CMP-N-trimethyl-2-aminoethylphosphonate

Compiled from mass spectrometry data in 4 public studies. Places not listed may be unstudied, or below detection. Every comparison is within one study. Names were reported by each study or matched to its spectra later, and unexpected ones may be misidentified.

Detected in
- larva (Danio rerio)	1 study
- fibroblasts (Homo sapiens)	1 study
- bone marrow-derived macrophages (Mus musculus)	1 study
- cultured cells (Trypanosoma brucei brucei)	1 study

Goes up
- bone marrow-derived macrophages from mice, cultured with L929-conditioned medium | JX06 vs no JX06, both LPS-primed and ATP-stimulated | 1.6-fold (n=4)

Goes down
- bone marrow-derived macrophages from mice, cultured with L929-conditioned medium | LPS priming and ATP stimulation vs untreated | 2-fold (n=4)